== Potassium channel tetramerization domain containing 8 (Kctd8), Rattus norvegicus ==

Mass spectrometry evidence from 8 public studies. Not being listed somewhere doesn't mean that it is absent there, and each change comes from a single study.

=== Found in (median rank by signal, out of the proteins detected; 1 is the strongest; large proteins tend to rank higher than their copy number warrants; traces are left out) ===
  cerebellum molecular layer: #1500 of 5100 (1 study)
  hippocampus: #2700 of 5600 (2 studies, 1800 to 3700)
  cerebellar white matter: #2600 of 4900 (1 study)
  spinal cord: #3200 of 6700 (2 studies, 2400 to 4000)
  frontal cortex: #3100 of 5800 (2 studies, 2800 to 3300)
  neurointermediate lobe of pituitary: #5300 of 7800 (1 study)